## Gallus gallus NEDD1 WD_REPEATS_REGION domain-containing protein

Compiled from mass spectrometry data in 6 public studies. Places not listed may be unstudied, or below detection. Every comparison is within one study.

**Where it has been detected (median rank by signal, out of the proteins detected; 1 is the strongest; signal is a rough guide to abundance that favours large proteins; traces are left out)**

* bursa of Fabricius (Gallus gallus with Reticuloendotheliosis virus) [#2600 of 5600 (1 study)]
* DT40 cells [#2900 of 6100 (1 study)]
* midbrain [#3800 of 5800 (1 study)]

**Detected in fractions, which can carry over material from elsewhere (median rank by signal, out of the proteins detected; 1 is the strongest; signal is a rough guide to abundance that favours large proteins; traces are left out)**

* DT40 cells, chromatin [#1400 of 5700 (1 study)]

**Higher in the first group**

* chondrogenic micromass cultures from chicken embryonic limb bud chondroprogenitor cells; day 15 vs day 1 of chondrogenic culture: 1.5-fold (n=3)
* chondrogenic micromass cultures from chicken embryonic limb bud chondroprogenitor cells; day 6 vs day 1 of chondrogenic culture: 1.7-fold (n=3)

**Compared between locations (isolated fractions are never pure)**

* Gallus gallus embryo cells; migrasomes (collagen) vs cell body: 1.6-fold lower (n=3)
* Gallus gallus embryo cells; migrasomes (trypsin) vs cell body: 1.8-fold lower (n=2)